## CINP, Cyclin-dependent kinase 2-interacting protein, Homo sapiens [Q9BW66]

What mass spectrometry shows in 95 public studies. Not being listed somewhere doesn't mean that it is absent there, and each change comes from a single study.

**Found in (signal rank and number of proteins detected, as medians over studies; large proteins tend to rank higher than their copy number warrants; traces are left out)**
• soleus muscle [#1500 of 5800 (1 study)]
• UM-UC-3 cells [#2400 of 5200 (1 study)]
• OCI-AML2 cells [#1700 of 2700 (1 study)]
• MOLM-13 cells [#2500 of 3800 (1 study)]
• iPSC-derived macrophages [#3800 of 9100 (1 study)]
• HT-1080 cells [#3800 of 8200 (1 study)]
• cultured breast cell line [#3500 of 6900 (1 study)]
• SEM cells [#3900 of 8100 (1 study)]
• RKO cells [#3400 of 5900 (1 study)]
• naive pluripotent stem cells [#2900 of 4300 (1 study)]
• urothelial cells (Homo sapiens with BK polyomavirus) [#4000 of 7500 (1 study)]
• urothelial cells [#4000 of 7500 (1 study)]
• induced pluripotent stem cells [#4500 of 9600 (3 studies, 3800 to 6200)]
• GP2d cells [#3900 of 6700 (1 study)]
• colorectal cancer organoids [#3800 of 6400 (1 study)]
• U937 cells [#3500 of 5200 (2 studies, 2000 to 4900)]
• Jurkat cells [#3900 of 6500 (4 studies, 3000 to 6100)]
• LM2 cells [#4200 of 7400 (1 study)]
• HFFF-TERT fibroblasts (Homo sapiens with human cytomegalovirus) [#3700 of 5800 (1 study)]
• K562 cells [#4100 of 6900 (8 studies, middle half 3400 to 4600)]
• HCT116 cells [#4300 of 7800 (7 studies, 2900 to 5800)]
• GAMG cells [#4000 of 6600 (1 study)]
• U2OS cells [#4000 of 6400 (1 study)]
• RC-K8 cells [#4400 of 7800 (1 study)]
• SW480 cells [#4600 of 8500 (1 study)]
• MM.1S cells [#4200 of 7000 (3 studies, 3200 to 5700)]
• A2780 cells [#4300 of 7300 (1 study)]
• colon cancer cells [#4000 of 6100 (1 study)]
• A375 cells [#4600 of 7900 (2 studies, 4500 to 4700)]
• renal proximal tubular epithelial cells [#4600 of 7500 (1 study)]
• cancer cell lines [#4300 of 6600 (1 study)]
• renal proximal tubular epithelial cells (Homo sapiens with BK polyomavirus) [#4600 of 7500 (1 study)]
• A549 cells [#4500 of 7100 (2 studies, 4100 to 4800)]
• HMy2.C1R cells [#4700 of 7700 (1 study)]
• SNU-C5 cells (Homo sapiens with Escherichia coli) [#5100 of 9100 (1 study)]
• LS180 cells [#5600 of 11000 (1 study)]
• MDA-MB-231 cells [#5200 of 9300 (5 studies, 4100 to 6200)]
• SNU-C5 cells [#4900 of 8000 (1 study)]
• 1321N1 cells [#5700 of 11000 (1 study)]
• HAP1 cells [#5000 of 7600 (3 studies, 3400 to 6000)]
• MEG-01 cells [#4900 of 7300 (2 studies, 4800 to 5000)]
• LNCaP cells [#5000 of 7600 (2 studies, 4400 to 5600)]
• T-ALL cells [#5000 of 7500 (1 study)]
• foreskin fibroblasts [#5500 of 9000 (1 study)]
• iPSC-derived neuronal cells [#5100 of 7600 (1 study)]
• PC-3 cells [#5600 of 9000 (1 study)]
• HEK293 cells [#5500 of 8600 (6 studies, 3600 to 6000)]
• HEK293T cells [#5500 of 8500 (2 studies, 4200 to 6800)]
• MDA-MB-468 cells [#6300 of 11000 (1 study)]
• embryonic stem cells [#5900 of 9300 (2 studies, 5600 to 6100)]
• D283 Med cells [#6000 of 9600 (1 study)]
• mobilized peripheral blood CD34+ cells [#5600 of 8300 (1 study)]
• OPM-2 cells [#5600 of 8100 (1 study)]
• Huh7 cells [#6500 of 11000 (1 study)]
• PANC-1 cells [#5800 of 8400 (1 study)]
• HepG2 cells [#5700 of 8200 (1 study)]
• SK-MEL-28 cells [#6600 of 11000 (1 study)]
• JJN-3 cells [#5900 of 8400 (1 study)]
• embryoid bodies [#6400 of 9500 (1 study)]
• T-REx-293 cells [#6200 of 8900 (1 study)]
• NCI-H660 cells [#6600 of 9500 (1 study)]
• prostate cancer cells [#6700 of 9600 (1 study)]

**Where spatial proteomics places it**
• cytosol, including cytoskeleton (UniProt gives nucleus) [HCC827 cells, NCI-H322 cells, U251 cells]
• cytosol (UniProt gives nucleus) [NCI-H1975 cells, HEK293 cells]

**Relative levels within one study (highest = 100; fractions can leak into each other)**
• SUM149PT cells 100, HCC38 cells 85, CAL-51 cells 77, HCC1419 cells 72, down to BT-20 cells 56
• Jurkat cells 100, KARPAS-45 cells 83, MOLT-4 cells 78, NALM-6 cells 77, down to 380 cells 39

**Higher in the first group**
• EBV infection (4 days) vs uninfected [primary B cells isolated from human peripheral blood and cultured]: 1.3-fold (n=3)
• MG132 vs DMSO in complete medium [human HEK293T cells]: 1.5-fold (n=4)
• MG132 vs DMSO in cysteine-free medium [human HEK293T cells]: 1.6-fold (n=4)
• narciclasine (24 h) vs DMSO [human HMC3 microglial cells]: 1.8-fold (n=3)
• chronic BRAF-inhibitor resistant vs parental, both DMSO-treated [human K029A melanoma cells]: 2.9-fold (n=3)
• temozolomide for 6 days vs untreated [human U251 glioblastoma cells under continuous temozolomide treatment]: 1.5-fold (n=5)

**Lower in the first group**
• day 7 of differentiation vs day 0 iPSCs [human Ff-I01 iPSCs differentiated into hepatocyte-like cells in 2D culture]: 2.1-fold (n=3)
• day 9 of differentiation vs day 0 iPSCs [human Ff-I01 iPSCs differentiated into hepatocyte-like cells in 2D culture]: 1.6-fold (n=3)
• day 17 of differentiation vs day 0 iPSCs [human Ff-I01 iPSCs differentiated into hepatocyte-like cells in 2D culture]: 2-fold (n=2)
• 10 nM R1881 vs ethanol vehicle [human LNCaP cells grown in charcoal-stripped serum medium]: 2-fold (n=3)
• talazoparib (50 nM, 48 h) vs DMSO [human MEL202 uveal melanoma cells with SF3B1 R625G mutation]: 2.4-fold (n=3)
• 500 nM brequinar (7 days) vs DMSO [human PaTu-8902 pancreatic cancer cells]: 1.7-fold (n=3)
• 5 uM brequinar (7 days) vs DMSO [human PaTu-8902 pancreatic cancer cells]: 1.8-fold (n=3)
• 5 uM brequinar (24 h) vs DMSO [human PaTu-8988T pancreatic cancer cells]: 1.3-fold (n=3)
• CTCF degradation by IAA (48 h) vs untreated [human SEM B-cell acute lymphoblastic leukemia cells carrying an auxin-inducible degron on CTCF]: 1.5-fold (n=3)
• 10 µM TCBPA vs DMSO (8 days) [in vitro differentiated human SGBS adipocytes]: 1.9-fold (n=4)
• SW620 vs SW480 cells [human SW620 colorectal adenocarcinoma cells vs human SW480 colorectal adenocarcinoma cells]: 1.4-fold (n=3)

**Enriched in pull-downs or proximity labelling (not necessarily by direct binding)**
• anti-IGF2BP3 pull-down vs control IgG, DMSO vehicle [anti-IGF2BP3 or control IgG immunoprecipitates from human HCT116 cells]: quantified only in IGF2BP3 DMSO (n=3)
• C1orf109-GFP pull-down vs untagged control [anti-GFP pull-downs from human HCT116 cells]: 13-fold (n=3)
• CINP-GFP pull-down vs untagged control [anti-GFP pull-downs from human HCT116 cells]: 19-fold (n=3)
• SPATA5-GFP pull-down vs untagged control [anti-GFP pull-downs from human HCT116 cells]: 27-fold (n=3)
• APEX2-ULK1 vs APEX2 alone, both with FIP200 siRNA [APEX2 proximity-labelling streptavidin pull-downs from human HEK293 Flp-In T-REx cells]: 2.3-fold (n=3)

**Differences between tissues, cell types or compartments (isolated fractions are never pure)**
• nucleus vs cytosol, resting cells [Homo sapiens CD4+ T cells]: 4.2-fold lower (n=3)
• membrane/organelle fraction vs cytosol, resting cells [Homo sapiens CD4+ T cells]: 2.6-fold lower (n=3)
• neurites vs somata, wild-type ZNF804A [Homo sapiens iPSC-derived cortical neurons]: 9.3-fold lower (n=5)
• nucleus vs whole cell input [human neural stem cells]: 1.6-fold higher (n=4)

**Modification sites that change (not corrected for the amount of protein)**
• S69 phosphorylation (Q9BW66): 30 min anti-IgM stimulation vs unstimulated, both with DMSO solvent [human BL-2 Burkitt lymphoma cells]: 1.6-fold lower (n=2)
• T10 phosphorylation (Q9BW66): 4 days vs 0 min of differentiation [human pluripotent stem cells differentiating into cerebral organoids]: 1.6-fold lower (n=4)
• T10 phosphorylation (Q9BW66): 8 days vs 0 min of differentiation [human pluripotent stem cells differentiating into cerebral organoids]: 1.5-fold lower (n=4)